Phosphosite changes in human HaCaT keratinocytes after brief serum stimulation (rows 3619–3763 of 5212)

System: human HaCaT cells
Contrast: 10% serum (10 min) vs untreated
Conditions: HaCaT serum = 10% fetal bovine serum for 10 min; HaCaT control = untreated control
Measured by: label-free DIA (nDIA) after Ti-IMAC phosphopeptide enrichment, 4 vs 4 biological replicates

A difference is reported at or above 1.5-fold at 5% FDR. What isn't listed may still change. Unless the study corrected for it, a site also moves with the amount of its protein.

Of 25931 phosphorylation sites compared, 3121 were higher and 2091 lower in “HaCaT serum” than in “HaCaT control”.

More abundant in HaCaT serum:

| gene | site | accession | fold change | consistent replicates |
| --- | --- | --- | --- | --- |
| DCP1B | S275 | Q8IZD4 | 3.5x | 4/4 |
| GRHL2 | T164 | Q6ISB3 | 3.5x | 4/4 |
| SMCR8 | S417 | Q8TEV9 | 3.5x | 4/4 |
| MACC1 | S533 | Q6ZN28 | 3.5x | 4/4 |
| RBM27 | S769 | Q9P2N5 | 3.5x | 4/4 |
| MAPK12 | Y185 | P53778 | 3.5x | 4/4 |
| PTK2B | Y849 | Q14289 | 3.5x | 4/4 |
| RAPGEF2 | S1176 | Q9Y4G8 | 3.5x | 4/4 |
| FRYL | S1957 | O94915 | 3.5x | 4/4 |
| SPTAN1 | S1615 | Q13813 | 3.5x | 4/4 |
| STRADB | S304 | Q9C0K7 | 3.5x | 4/4 |
| GYS1 | S710 | P13807 | 3.5x | 4/4 |
| BCAS3 | S823 | Q9H6U6 | 3.5x | 4/4 |
| ZC3H14 | S735 | Q6PJT7 | 3.5x | 4/4 |
| REL | S272 | Q04864 | 3.5x | 4/4 |
| CDK16 | S110 | Q00536 | 3.5x | 4/4 |
| SENP2 | S344 | Q9HC62 | 3.5x | 4/4 |
| PRRC2C | S1263 | Q9Y520 | 3.5x | 4/4 |
| CEP170B | T1067 | Q9Y4F5 | 3.5x | 4/4 |
| PSRC1 | T116 | Q6PGN9 | 3.5x | 4/4 |
| ZFP36L2 | S438 | P47974 | 3.5x | 4/4 |
| TNS3 | S866 | Q68CZ2 | 3.5x | 4/4 |
| UVRAG | S550 | Q9P2Y5 | 3.5x | 4/4 |
| SP6 | S205 | Q3SY56 | 3.5x | 4/4 |
| SHROOM4 | S1059 | Q9ULL8 | 3.5x | 4/4 |
| SAMD1 | S261 | Q6SPF0 | 3.5x | 4/4 |
| GATA3 | S115 | P23771 | 3.5x | 4/4 |
| NHSL3 | S832 | Q9P206 | 3.4x | 4/4 |
| TRAPPC12 | S182 | Q8WVT3 | 3.4x | 4/4 |
| AHNAK | S5386 | Q09666 | 3.4x | 4/4 |
| TAOK2 | S9 | Q9UL54 | 3.4x | 4/4 |
| OSBPL1A | S499 | Q9BXW6 | 3.4x | 4/4 |
| SCRIB | S875 | Q14160 | 3.4x | 4/4 |
| NCOA5 | S151 | Q9HCD5 | 3.4x | 4/4 |
| MAPK7 | S731 | Q13164 | 3.4x | 4/4 |
| EDC4 | S708 | Q6P2E9 | 3.4x | 4/4 |
| SMC5 | S35 | Q8IY18 | 3.4x | 4/4 |
| SNRNP200 | S26 | O75643 | 3.4x | 4/4 |
| INO80B | S127 | Q9C086 | 3.4x | 4/4 |
| ZNF205 | S94 | O95201 | 3.4x | 4/4 |
| CSPP1 | S527 | Q1MSJ5 | 3.4x | 4/4 |
| CTTNBP2NL | S560 | Q9P2B4 | 3.4x | 4/4 |
| PLEKHA3 | Y243 | Q9HB20 | 3.4x | 4/4 |
| ARCN1 | S253 | P48444 | 3.4x | 4/4 |
| RIF1 | S1046 | Q5UIP0 | 3.4x | 4/4 |
| KMT2A | S532 | Q03164 | 3.4x | 4/4 |
| TSSC4 | S93 | Q9Y5U2 | 3.4x | 4/4 |
| AFDN | S512 | P55196 | 3.4x | 4/4 |
| PBX2 | S395 | P40425 | 3.4x | 4/4 |
| GATAD2B | S586 | Q8WXI9 | 3.4x | 4/4 |
| TOM1 | S355 | O60784 | 3.4x | 4/4 |
| MTUS1 | S1203 | Q9ULD2 | 3.4x | 4/4 |
| TENT2 | S116 | Q6PIY7 | 3.4x | 4/4 |
| RBM33 | S973 | Q96EV2 | 3.4x | 4/4 |
| TBC1D4 | S588 | O60343 | 3.4x | 4/4 |
| GSK3A | S21 | P49840 | 3.4x | 4/4 |
| NF1 | S2597 | P21359 | 3.4x | 4/4 |
| WWC3 | S566 | Q9ULE0 | 3.4x | 4/4 |
| SPECC1L | S384 | Q69YQ0 | 3.3x | 4/4 |
| DDX17 | S64 | Q92841 | 3.3x | 4/4 |
| NPAT | S554 | Q14207 | 3.3x | 4/4 |
| WIPF2 | S155 | Q8TF74 | 3.3x | 4/4 |
| GAB2 | S141 | Q9UQC2 | 3.3x | 4/4 |
| DAAM1 | S602 | Q9Y4D1 | 3.3x | 4/4 |
| UTP14A | S437 | Q9BVJ6 | 3.3x | 4/4 |
| ATF2 | T71 | P15336 | 3.3x | 4/4 |
| TRIM56 | S469 | Q9BRZ2 | 3.3x | 4/4 |
| PLEKHG1 | Y1109 | Q9ULL1 | 3.3x | 4/4 |
| FKBP15 | S346 | Q5T1M5 | 3.3x | 4/4 |
| ATG2B | S497 | Q96BY7 | 3.3x | 4/4 |
| RILPL1 | S358 | Q5EBL4 | 3.3x | 4/4 |
| GIGYF1 | S638 | O75420 | 3.3x | 4/4 |
| ARPC2 | S192 | O15144 | 3.3x | 4/4 |

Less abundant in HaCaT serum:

| gene | site | protein id | fold change | consistent replicates |
| --- | --- | --- | --- | --- |
| PRRC2A | S2113 | P48634 | 1.8x | 4/4 |
| AHNAK | S5643 | Q09666 | 1.8x | 4/4 |
| HIVEP1 | S479 | P15822 | 1.8x | 4/4 |
| ANKRD17 | S2401 | O75179 | 1.8x | 4/4 |
| LATS1 | T262 | O95835 | 1.8x | 4/4 |
| MICALL1 | S563 | Q8N3F8 | 1.8x | 4/4 |
| CALCOCO1 | S563 | Q9P1Z2 | 1.8x | 4/4 |
| CNNM3 | S673 | Q8NE01 | 1.8x | 4/4 |
| SARG | S281 | Q9BW04 | 1.8x | 4/4 |
| SPATS2L | S455 | Q9NUQ6 | 1.8x | 4/4 |
| PPM1H | S221 | Q9ULR3 | 1.8x | 4/4 |
| FOSL2 | S19 | P15408 | 1.8x | 4/4 |
| EDC4 | S723 | Q6P2E9 | 1.8x | 4/4 |
| COL17A1 | S93 | Q9UMD9 | 1.8x | 4/4 |
| EXPH5 | S1768 | Q8NEV8 | 1.8x | 4/4 |
| CAVIN3 | T205 | Q969G5 | 1.8x | 4/4 |
| RAB8A | T192 | P61006 | 1.8x | 4/4 |
| PLEKHA5 | S885 | Q9HAU0 | 1.8x | 4/4 |
| NFIA | S258 | Q12857 | 1.8x | 4/4 |
| SLC12A2 | S123 | P55011 | 1.8x | 4/4 |
| KIAA0930 | S267 | Q6ICG6 | 1.8x | 4/4 |
| BTF3 | S30 | P20290 | 1.8x | 4/4 |
| IPMK | S22 | Q8NFU5 | 1.8x | 4/4 |
| KDF1 | S137 | Q8NAX2 | 1.8x | 4/4 |
| MARK3 | S400 | P27448 | 1.8x | 4/4 |
| YTHDF1 | S291 | Q9BYJ9 | 1.8x | 4/4 |
| NDC1 | S474 | Q9BTX1 | 1.8x | 4/4 |
| MAP7D1 | S548 | Q3KQU3 | 1.8x | 4/4 |
| SUPV3L1 | S725 | Q8IYB8 | 1.8x | 4/4 |
| ZDHHC5 | S425 | Q9C0B5 | 1.8x | 4/4 |
| JMY | S115 | Q8N9B5 | 1.8x | 4/4 |
| GMIP | S243 | Q9P107 | 1.8x | 4/4 |
| SH3PXD2A | S593 | Q5TCZ1 | 1.8x | 4/4 |
| PRDM2 | S739 | Q13029 | 1.8x | 4/4 |
| MARK2 | S631 | Q7KZI7 | 1.8x | 4/4 |
| DSG3 | S985 | P32926 | 1.8x | 4/4 |
| DLG5 | T1183 | Q8TDM6 | 1.8x | 4/4 |
| NEK4 | S563 | P51957 | 1.7x | 4/4 |
| SYNJ1 | S1392 | O43426 | 1.7x | 4/4 |
| CAMSAP1 | S722 | Q5T5Y3 | 1.7x | 4/4 |
| ZNF668 | S10 | Q96K58 | 1.7x | 4/4 |
| ECT2 | S866 | Q9H8V3 | 1.7x | 4/4 |
| ZPR1 | S19 | O75312 | 1.7x | 4/4 |
| FKBP15 | S311 | Q5T1M5 | 1.7x | 4/4 |
| PKP4 | S273 | Q99569 | 1.7x | 4/4 |
| KLF10 | S206 | Q13118 | 1.7x | 4/4 |
| TRIM56 | T442 | Q9BRZ2 | 1.7x | 4/4 |
| WASF1 | S310 | Q92558 | 1.7x | 4/4 |
| ZDHHC8 | S606 | Q9ULC8 | 1.7x | 4/4 |
| MVB12A | S170 | Q96EY5 | 1.7x | 4/4 |
| UBL4A | S90 | P11441 | 1.7x | 4/4 |
| MSL3 | S400 | Q8N5Y2 | 1.7x | 4/4 |
| SHTN1 | T537 | A0MZ66 | 1.7x | 4/4 |
| C6orf132 | S438 | Q5T0Z8 | 1.7x | 4/4 |
| C2CD2L | S411 | O14523 | 1.7x | 4/4 |
| PHKA1 | S981 | P46020 | 1.7x | 4/4 |
| TNKS1BP1 | S1452 | Q9C0C2 | 1.7x | 4/4 |
| MAP4K4 | S639 | O95819 | 1.7x | 4/4 |
| SVIL | S50 | O95425 | 1.7x | 4/4 |
| SKI | S383 | P12755 | 1.7x | 4/4 |
| ABLIM1 | Y357 | O14639 | 1.7x | 4/4 |
| TJP2 | S978 | Q9UDY2 | 1.7x | 4/4 |
| HIRA | S661 | P54198 | 1.7x | 4/4 |
| CASC3 | S45 | O15234 | 1.7x | 4/4 |
| TMEM237 | S49 | Q96Q45 | 1.7x | 4/4 |
| PHLDB1 | S443 | Q86UU1 | 1.7x | 4/4 |
| TRIP11 | S1891 | Q15643 | 1.7x | 4/4 |
| PDLIM5 | S360 | Q96HC4 | 1.7x | 4/4 |
| MARCKS | T150 | P29966 | 1.7x | 4/4 |
| SUN2 | S54 | Q9UH99 | 1.7x | 4/4 |
| PPP1R18 | S54 | Q6NYC8 | 1.7x | 4/4 |
| STAMBPL1 | S242 | Q96FJ0 | 1.7x | 4/4 |